Title: SCO5035, ABC transporter ATP-binding protein in Streptomyces coelicolor

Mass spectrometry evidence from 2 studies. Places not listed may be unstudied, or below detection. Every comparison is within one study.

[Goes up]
65 h vs 33 h after inoculation (after vs before phosphate depletion) [mycelium of Streptomyces coelicolor M1152 from batch fermentations]: 1.6× (n=3)
strain 2H1I vs wild type [Streptomyces coelicolor colonies grown on SFM agar]: quantified only in 2H1I (n=3)
strain 8H1B vs wild type [Streptomyces coelicolor colonies grown on SFM agar]: quantified only in 8H1B (n=3)
strain 9H1A vs wild type [Streptomyces coelicolor colonies grown on SFM agar]: quantified only in 9H1A (n=3)